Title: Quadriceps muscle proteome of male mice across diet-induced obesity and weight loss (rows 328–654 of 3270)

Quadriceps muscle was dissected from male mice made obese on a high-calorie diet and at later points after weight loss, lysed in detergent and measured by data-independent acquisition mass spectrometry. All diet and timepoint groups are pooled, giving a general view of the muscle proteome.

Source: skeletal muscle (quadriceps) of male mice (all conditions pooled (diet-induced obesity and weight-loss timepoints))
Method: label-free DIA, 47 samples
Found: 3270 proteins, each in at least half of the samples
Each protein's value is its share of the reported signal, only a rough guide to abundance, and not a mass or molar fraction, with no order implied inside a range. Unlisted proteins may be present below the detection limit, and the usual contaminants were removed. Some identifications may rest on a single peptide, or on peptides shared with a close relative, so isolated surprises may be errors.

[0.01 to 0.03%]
Symbol	Accession	Protein
Aamdc	Q8R0P4	Mth938 domain-containing protein
Abcc1	O35379	Multidrug resistance-associated protein 1
Aco1	P28271	Cytoplasmic aconitate hydratase
Acot13	Q9CQR4	Acyl-coenzyme A thioesterase 13
Adam15	O88839	Disintegrin and metalloproteinase domain-containing protein 15
Adh5	P28474	Alcohol dehydrogenase class-3
Ahcy	P50247	Adenosylhomocysteinase
Aldh2	P47738	Aldehyde dehydrogenase, mitochondrial
Aldh4a1	Q8CHT0	Delta-1-pyrroline-5-carboxylate dehydrogenase, mitochondrial
Aldh6a1	Q9EQ20	Methylmalonate-semialdehyde/malonate-semialdehyde dehydrogenase [acylating], mitochondrial
Anxa11	P97384	Annexin A11
Anxa2	P07356	Annexin A2
Anxa5	P48036	Annexin A5
Arf3/Arf1	P61205	ADP-ribosylation factor 3
Arl6ip5	Q8R5J9	PRA1 family protein 3
Asph	Q8BSY0	Aspartyl/asparaginyl beta-hydroxylase
Aspn	Q99MQ4	Asporin
Atp1a2	Q6PIE5	Sodium/potassium-transporting ATPase subunit alpha-2
Atp1b2	P14231	Sodium/potassium-transporting ATPase subunit beta-2
Atp5f1e	P56382	ATP synthase F(1) complex subunit epsilon, mitochondrial
Atp5pf	P97450	ATP synthase peripheral stalk subunit F6, mitochondrial
Bdh1	Q80XN0	D-beta-hydroxybutyrate dehydrogenase, mitochondrial
Bsg	P18572	Basigin
Cacnb1	Q8R3Z5	Voltage-dependent L-type calcium channel subunit beta-1
Calr	P14211	Calreticulin
Camk2b	P28652	Calcium/calmodulin-dependent protein kinase type II subunit beta
Capn1	O35350	Calpain-1 catalytic subunit
Cav1	P49817	Caveolin-1
Cavin1	O54724	Caveolae-associated protein 1
Cct8	P42932	T-complex protein 1 subunit theta
Cd36	Q08857	Platelet glycoprotein 4
Ces1d	Q8VCT4	Carboxylesterase 1D
Chchd3	Q9CRB9	MICOS complex subunit Mic19
Cisd1	Q91WS0	CDGSH iron-sulfur domain-containing protein 1
Cltc	Q68FD5	Clathrin heavy chain 1
Cmbl	Q8R1G2	Carboxymethylenebutenolidase homolog
Col12a1	Q60847	Collagen alpha-1(XII) chain
Col4a2	P08122	Collagen alpha-2(IV) chain
Copg2	Q9QXK3	Coatomer subunit gamma-2
Coq8a	Q60936	Atypical kinase COQ8A, mitochondrial
Cox7a2	P48771	Cytochrome c oxidase subunit 7A2, mitochondrial
Cox7c	P17665	Cytochrome c oxidase subunit 7C, mitochondrial
Cpt2	P52825	Carnitine O-palmitoyltransferase 2, mitochondrial
Crat	P47934	Carnitine O-acetyltransferase
Ctsd	P18242	Cathepsin D
Dbi	P31786	Acyl-CoA-binding protein
Ddb1	Q3U1J4	DNA damage-binding protein 1
Dhdh	Q9DBB8	Trans-1,2-dihydrobenzene-1,2-diol dehydrogenase
Dmd	P11531	Dystrophin
Dpt	Q9QZZ6	Dermatopontin
Dpysl3	Q62188	Dihydropyrimidinase-related protein 3
Dusp3	Q9D7X3	Dual specificity protein phosphatase 3
Dynll2	Q9D0M5	Dynein light chain 2, cytoplasmic
Echs1	Q8BH95	Enoyl-CoA hydratase, mitochondrial
Ehd2	Q8BH64	EH domain-containing protein 2
Etfdh	Q921G7	Electron transfer flavoprotein-ubiquinone oxidoreductase, mitochondrial
Exoc4	O35382	Exocyst complex component 4
Fbn1	Q61554	Fibrillin-1
Fbp2	P70695	Fructose-1,6-bisphosphatase isozyme 2
Fhl3	Q9R059	Four and a half LIM domains protein 3
Fis1	Q9CQ92	Mitochondrial fission 1 protein
Fkbp3	Q62446	Peptidyl-prolyl cis-trans isomerase FKBP3
Fundc2	Q9D6K8	FUN14 domain-containing protein 2
Gars1	Q9CZD3	Glycine--tRNA ligase
Gdi2	Q61598	Rab GDP dissociation inhibitor beta
Glrx3	Q9CQM9	Glutaredoxin-3
Glud1	P26443	Glutamate dehydrogenase 1, mitochondrial
Grhpr	Q91Z53	Glyoxylate reductase/hydroxypyruvate reductase
Hacd1	Q9QY80	Very-long-chain (3R)-3-hydroxyacyl-CoA dehydratase 1
Hibadh	Q99L13	3-hydroxyisobutyrate dehydrogenase, mitochondrial
Hk2	O08528	Hexokinase-2
Hnrnpa2b1	O88569	Heterogeneous nuclear ribonucleoproteins A2/B1
Hnrnph1	O35737	Heterogeneous nuclear ribonucleoprotein H
Hspb2	Q99PR8	Heat shock protein beta-2
Hspb6	Q5EBG6	Heat shock protein beta-6
Hspg2	Q05793	Basement membrane-specific heparan sulfate proteoglycan core protein
Ivd	Q9JHI5	Isovaleryl-CoA dehydrogenase, mitochondrial
Jph2	Q9ET78	Junctophilin-2
Klhl40	Q9D783	Kelch-like protein 40
Lama2	Q60675	Laminin subunit alpha-2
Lamb2	Q61292	Laminin subunit beta-2
Lamc1	P02468	Laminin subunit gamma-1
Lypla1	P97823	Acyl-protein thioesterase 1
Map4	P27546	Microtubule-associated protein 4
Me1	P06801	NADP-dependent malic enzyme
Mif	P34884	Macrophage migration inhibitory factor
Mpc2	Q9D023	Mitochondrial pyruvate carrier 2
Mpi	Q924M7	Mannose-6-phosphate isomerase
Mrto4	Q9D0I8	mRNA turnover protein 4 homolog
Mtch2	Q791V5	Mitochondrial carrier homolog 2
Mtco1	P00397	Cytochrome c oxidase subunit 1
Mtnd1	P03888	NADH-ubiquinone oxidoreductase chain 1
Myl6b	Q8CI43	Myosin light chain 6B
Naca	P70670	Nascent polypeptide-associated complex subunit alpha, muscle-specific form
Ndufa1	O35683	NADH dehydrogenase [ubiquinone] 1 alpha subcomplex subunit 1
Ndufa11	Q9D8B4	NADH dehydrogenase [ubiquinone] 1 alpha subcomplex subunit 11
Ndufa5	Q9CPP6	NADH dehydrogenase [ubiquinone] 1 alpha subcomplex subunit 5
Ndufa6	Q9CQZ5	NADH dehydrogenase [ubiquinone] 1 alpha subcomplex subunit 6
Ndufa7	Q9Z1P6	NADH dehydrogenase [ubiquinone] 1 alpha subcomplex subunit 7
Ndufa8	Q9DCJ5	NADH dehydrogenase [ubiquinone] 1 alpha subcomplex subunit 8
Ndufb5	Q9CQH3	NADH dehydrogenase [ubiquinone] 1 beta subcomplex subunit 5, mitochondrial
Ndufb7	Q9CR61	NADH dehydrogenase [ubiquinone] 1 beta subcomplex subunit 7
Ndufb8	Q9D6J5	NADH dehydrogenase [ubiquinone] 1 beta subcomplex subunit 8, mitochondrial
Ndufs4	Q9CXZ1	NADH dehydrogenase [ubiquinone] iron-sulfur protein 4, mitochondrial
Ndufs5	Q99LY9	NADH dehydrogenase [ubiquinone] iron-sulfur protein 5
Ndufs6	P52503	NADH dehydrogenase [ubiquinone] iron-sulfur protein 6, mitochondrial
Nid1	P10493	Nidogen-1
Nnt	Q61941	NAD(P) transhydrogenase, mitochondrial
Ola1	Q9CZ30	Obg-like ATPase 1
Oxct1	Q9D0K2	Succinyl-CoA:3-ketoacid coenzyme A transferase 1, mitochondrial
Oxsr1	Q6P9R2	Serine/threonine-protein kinase OSR1
P4hb	P09103	Protein disulfide-isomerase
Pbxip1	Q3TVI8	Pre-B-cell leukemia transcription factor-interacting protein 1
Pdhx	Q8BKZ9	Pyruvate dehydrogenase protein X component, mitochondrial
Pdia3	P27773	Protein disulfide-isomerase A3
Pfn1	P62962	Profilin-1
Pfn2	Q9JJV2	Profilin-2
Phb1	P67778	Prohibitin 1
Phb2	O35129	Prohibitin-2
Phpt1	Q9DAK9	14 kDa phosphohistidine phosphatase
Plin4	O88492	Perilipin-4
Ppp1r3a	Q99MR9	Protein phosphatase 1 regulatory subunit 3A
Ppp2cb	P62715	Serine/threonine-protein phosphatase 2A catalytic subunit beta isoform
Ppp3ca	P63328	Protein phosphatase 3 catalytic subunit alpha
Ppp3cb	P48453	Serine/threonine-protein phosphatase 2B catalytic subunit beta isoform
Prkaca	P05132	cAMP-dependent protein kinase catalytic subunit alpha
Prr33	Q8C494	Proline-rich protein 33
Prxl2b	Q9DB60	Prostamide/prostaglandin F synthase
Psap	Q61207	Prosaposin
Psmc2	P46471	26S proteasome regulatory subunit 7
Qdpr	Q8BVI4	Dihydropteridine reductase
Rab10	P61027	Ras-related protein Rab-10
Rack1	P68040	Small ribosomal subunit protein RACK1
Rpl13	P47963	Large ribosomal subunit protein eL13
Rpl4	Q9D8E6	Large ribosomal subunit protein uL4
Rpl7	P14148	Large ribosomal subunit protein uL30
Rpl7a	P12970	Large ribosomal subunit protein eL8
Rplp0	P14869	Large ribosomal subunit protein uL10
Rplp2	P99027	Large ribosomal subunit protein P2
Rpn1	Q91YQ5	Dolichyl-diphosphooligosaccharide--protein glycosyltransferase subunit 1
Rps10	P63325	Small ribosomal subunit protein eS10
Rps13	P62301	Small ribosomal subunit protein uS15
Rps14	P62264	Small ribosomal subunit protein uS11
Rps15a	P62245	Small ribosomal subunit protein uS8
Rps16	P14131	Small ribosomal subunit protein uS9
Rps25	P62852	Small ribosomal subunit protein eS25
Rps28	P62858	Small ribosomal subunit protein eS28
Rps4x	P62702	Small ribosomal subunit protein eS4
Rps7	P62082	Small ribosomal subunit protein eS7
Rps8	P62242	Small ribosomal subunit protein eS8
Rps9	Q6ZWN5	Small ribosomal subunit protein uS4
Rpsa	P14206	Small ribosomal subunit protein uS2
Samm50	Q8BGH2	Sorting and assembly machinery component 50 homolog
Scrn3	Q3TMH2	Secernin-3
Sdhd	Q9CXV1	Succinate dehydrogenase [ubiquinone] cytochrome b small subunit, mitochondrial
Sepsecs	Q6P6M7	O-phosphoseryl-tRNA(Sec) selenium transferase
Serpina1a	P07758	Alpha-1-antitrypsin 1-1
Serpina3k	P07759	Serine protease inhibitor A3K
Serpina3m	Q03734	Serine protease inhibitor A3M
Sh3bp5l	Q99LH9	SH3 domain-binding protein 5-like
Slc25a20	Q9Z2Z6	Mitochondrial carnitine/acylcarnitine carrier protein
Snta1	Q61234	Alpha-1-syntrophin
Sord	Q64442	Sorbitol dehydrogenase
Speg	Q62407	Striated muscle-specific serine/threonine-protein kinase
Spr	Q64105	Sepiapterin reductase
Sptan1	P16546	Spectrin alpha chain, non-erythrocytic 1
Synm	Q70IV5	Synemin
Synpo	Q8CC35	Synaptopodin
Sypl1	O09117	Synaptophysin-like protein 1
Sypl2	O89104	Synaptophysin-like protein 2
Tecr	Q9CY27	Very-long-chain enoyl-CoA reductase
Tpt1	P63028	Translationally-controlled tumor protein
Trap1	Q9CQN1	Heat shock protein 75 kDa, mitochondrial
Vapa	Q9WV55	Vesicle-associated membrane protein-associated protein A
Vapb	Q9QY76	Vesicle-associated membrane protein-associated protein B
Vcl	Q64727	Vinculin
Ybx1	P62960	Y-box-binding protein 1
Ybx3	Q9JKB3	Y-box-binding protein 3
Ywhab	Q9CQV8	14-3-3 protein beta/alpha
Ywhaz	P63101	14-3-3 protein zeta/delta

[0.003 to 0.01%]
Gene name	Accession	Description
Acot1	O55137	Acyl-coenzyme A thioesterase 1
Acp1	Q9D358	Low molecular weight phosphotyrosine protein phosphatase
Acyp1	P56376	Acylphosphatase-1
Adipoq	Q60994	Adiponectin
Ank1	Q02357	Ankyrin-1
Anxa4	P97429	Annexin A4
Anxa7	Q07076	Annexin A7
Arhgef6	Q8K4I3	Rho guanine nucleotide exchange factor 6
Asrgl1	Q8C0M9	Isoaspartyl peptidase/L-asparaginase
Atic	Q9CWJ9	Bifunctional purine biosynthesis protein ATIC
Atp1b1	P14094	Sodium/potassium-transporting ATPase subunit beta-1
Auh	Q9JLZ3	Methylglutaconyl-CoA hydratase, mitochondrial
Bag3	Q9JLV1	BAG family molecular chaperone regulator 3
Bcat2	O35855	Branched-chain-amino-acid aminotransferase, mitochondrial
C1qbp	O35658	Complement component 1 Q subcomponent-binding protein, mitochondrial
Camk2g	Q923T9	Calcium/calmodulin-dependent protein kinase type II subunit gamma
Cand2	Q6ZQ73	Cullin-associated NEDD8-dissociated protein 2
Cap2	Q9CYT6	Adenylyl cyclase-associated protein 2
Carnmt1	Q80UY1	Carnosine N-methyltransferase
Cavin4	A2AMM0	Caveolae-associated protein 4
Cct3	P80318	T-complex protein 1 subunit gamma
Cd99	Q8VCN6	CD99 antigen
Cdh13	Q9WTR5	Cadherin-13
Ces1c	P23953	Carboxylesterase 1C
Clpp	O88696	ATP-dependent Clp protease proteolytic subunit, mitochondrial
Cmya5	Q70KF4	Cardiomyopathy-associated protein 5
Cnih4	Q9CX13	Protein cornichon homolog 4
Cnrip1	Q5M8N0	CB1 cannabinoid receptor-interacting protein 1
Col5a1	O88207	Collagen alpha-1(V) chain
Cox6a2	P43023	Cytochrome c oxidase subunit 6A2, mitochondrial
Crip1	P63254	Cysteine-rich protein 1
Cse1l	Q9ERK4	Exportin-2
Cyb5r1	Q9DB73	NADH-cytochrome b5 reductase 1
Dars1	Q922B2	Aspartate--tRNA ligase, cytoplasmic
Ddt	O35215	D-dopachrome decarboxylase
Dhx9	O70133	ATP-dependent RNA helicase A
Dnm1l	Q8K1M6	Dynamin-1-like protein
Dst	Q91ZU6	Dystonin
Dusp23	Q6NT99	Dual specificity protein phosphatase 23
Dysf	Q9ESD7	Dysferlin
Farsb	Q9WUA2	Phenylalanine--tRNA ligase beta subunit
Flna	Q8BTM8	Filamin-A
Fth1	P09528	Ferritin heavy chain
Fxyd1	Q9Z239	Phospholemman
Gart	Q64737	Trifunctional purine biosynthetic protein adenosine-3
Gmpr	Q9DCZ1	GMP reductase 1
Gnb1	P62874	Guanine nucleotide-binding protein G(I)/G(S)/G(T) subunit beta-1
Gpx3	P46412	Glutathione peroxidase 3
Gsn	P13020	Gelsolin
Gstm5	P48774	Glutathione S-transferase Mu 5
Gsto1	O09131	Glutathione S-transferase omega-1
Hibch	Q8QZS1	3-hydroxyisobutyryl-CoA hydrolase, mitochondrial
Hnrnpa3	Q8BG05	Heterogeneous nuclear ribonucleoprotein A3
Hnrnpk	P61979	Heterogeneous nuclear ribonucleoprotein K
Hsf3	D0VYS2	Heat shock factor protein 3
Hspa4	Q61316	Heat shock 70 kDa protein 4
Hspb8	Q9JK92	Heat shock protein beta-8
Hydin	Q80W93	Hydrocephalus-inducing protein
Ier5	O89113	Immediate early response gene 5 protein
Igkc	P01837	Immunoglobulin kappa constant
Ireb2	Q811J3	Iron-responsive element-binding protein 2
Kank2	Q8BX02	KN motif and ankyrin repeat domain-containing protein 2
Lamb1	P02469	Laminin subunit beta-1
Lmcd1	Q8VEE1	LIM and cysteine-rich domains protein 1
Lrpprc	Q6PB66	Leucine-rich PPR motif-containing protein, mitochondrial
Macroh2a1	Q9QZQ8	Core histone macro-H2A.1
Mapk12	O08911	Mitogen-activated protein kinase 12
Mcpt4	P21812	Mast cell protease 4
Mfap5	Q9QZJ6	Microfibrillar-associated protein 5
Musk	Q61006	Muscle, skeletal receptor tyrosine-protein kinase
Nampt	Q99KQ4	Nicotinamide phosphoribosyltransferase
Ndufab1	Q9CR21	Acyl carrier protein, mitochondrial
Ndufb1	P0DN34	NADH dehydrogenase [ubiquinone] 1 beta subcomplex subunit 1
Ndufb2	Q9CPU2	NADH dehydrogenase [ubiquinone] 1 beta subcomplex subunit 2, mitochondrial
Ndufb9	Q9CQJ8	NADH dehydrogenase [ubiquinone] 1 beta subcomplex subunit 9
Nebl	Q9DC07	LIM zinc-binding domain-containing Nebulette
Nme1	P15532	Nucleoside diphosphate kinase A
Npepps	Q11011	Puromycin-sensitive aminopeptidase
Ofd1	Q80Z25	Centriole and centriolar satellite protein OFD1
Pacsin3	Q99JB8	Protein kinase C and casein kinase II substrate protein 3
Pafah1b1	P63005	Platelet-activating factor acetylhydrolase IB subunit beta
Pcbp1	P60335	Poly(rC)-binding protein 1
Pccb	Q99MN9	Propionyl-CoA carboxylase beta chain, mitochondrial
Pcmt1	P23506	Protein-L-isoaspartate(D-aspartate) O-methyltransferase
Pdk3	Q922H2	[Pyruvate dehydrogenase (acetyl-transferring)] kinase isozyme 3, mitochondrial
Pdpr	Q7TSQ8	Pyruvate dehydrogenase phosphatase regulatory subunit, mitochondrial
Pitpnb	P53811	Phosphatidylinositol transfer protein beta isoform
Ppa1	Q9D819	Inorganic pyrophosphatase
Ppp1ca	P62137	Serine/threonine-protein phosphatase PP1-alpha catalytic subunit
Ppp2r2a	Q6P1F6	Serine/threonine-protein phosphatase 2A 55 kDa regulatory subunit B alpha isoform
Prkab2	Q6PAM0	5'-AMP-activated protein kinase subunit beta-2
Prkar2a	P12367	cAMP-dependent protein kinase type II-alpha regulatory subunit
Prmt1	Q9JIF0	Protein arginine N-methyltransferase 1
Psma1	Q9R1P4	Proteasome subunit alpha type-1
Psma7	Q9Z2U0	Proteasome subunit alpha type-7
Psmb1	O09061	Proteasome subunit beta type-1
Psmb2	Q9R1P3	Proteasome subunit beta type-2
Psmc3	O88685	26S proteasome regulatory subunit 6A
Rab1a	P62821	Ras-related protein Rab-1A
Rnh1	Q91VI7	Ribonuclease inhibitor
Rpl13a	P19253	Large ribosomal subunit protein uL13
Rpl14	Q9CR57	Large ribosomal subunit protein eL14
Rpl15	Q9CZM2	Large ribosomal subunit protein eL15
Rpl17	Q9CPR4	Large ribosomal subunit protein uL22
Rpl18	P35980	Large ribosomal subunit protein eL18
Rpl18a	P62717	Large ribosomal subunit protein eL20
Rpl22	P67984	Large ribosomal subunit protein eL22
Rpl23a	P62751	Large ribosomal subunit protein uL23
Rpl24	Q8BP67	Large ribosomal subunit protein eL24
Rpl26	P61255	Large ribosomal subunit protein uL24
Rpl27	P61358	Large ribosomal subunit protein eL27
Rpl27a	P14115	Large ribosomal subunit protein uL15
Rpl28	P41105	Large ribosomal subunit protein eL28
Rpl31	P62900	Large ribosomal subunit protein eL31
Rpl32	P62911	Large ribosomal subunit protein eL32
Rpl35	Q6ZWV7	Large ribosomal subunit protein uL29
Rpl38	Q9JJI8	Large ribosomal subunit protein eL38
Rpl5	P47962	Large ribosomal subunit protein uL18
Rpl6	P47911	Large ribosomal subunit protein eL6
Rpl9	P51410	Large ribosomal subunit protein uL6
Rps19	Q9CZX8	Small ribosomal subunit protein eS19
Rps2	P25444	Small ribosomal subunit protein uS5
Rps3a	P97351	Small ribosomal subunit protein eS1
Rps6	P62754	Small ribosomal subunit protein eS6
Sdr39u1	Q5M8N4	Epimerase family protein SDR39U1
Selenbp1	P17563	Methanethiol oxidase
Sgca	P82350	Alpha-sarcoglycan
Slc16a3	P57787	Monocarboxylate transporter 4
Smtnl2	Q8CI12	Smoothelin-like protein 2
St13	Q99L47	Hsc70-interacting protein
Stim1	P70302	Stromal interaction molecule 1
Stip1	Q60864	Stress-induced-phosphoprotein 1
Synpo2l	Q8BWB1	Synaptopodin 2-like protein
Thbs4	Q9Z1T2	Thrombospondin-4
Tigar	Q8BZA9	Fructose-2,6-bisphosphatase TIGAR
Tmem182	B2RVY9	Transmembrane protein 182
Tmx2	Q9D710	Thioredoxin-related transmembrane protein 2
Tuba8	Q9JJZ2	Tubulin alpha-8 chain
Txnrd1	Q9JMH6	Thioredoxin reductase 1, cytoplasmic
Uba1	Q02053	Ubiquitin-like modifier-activating enzyme 1
Ube2d1	P61080	Ubiquitin-conjugating enzyme E2 D1
Ube2d3	P61079	Ubiquitin-conjugating enzyme E2 D3
Ube2l3	P68037	Ubiquitin-conjugating enzyme E2 L3
Unc45b	Q8CGY6	Protein unc-45 homolog B
Usp14	Q9JMA1	Ubiquitin carboxyl-terminal hydrolase 14
Usp5	P56399	Ubiquitin carboxyl-terminal hydrolase 5
Wdr1	O88342	WD repeat-containing protein 1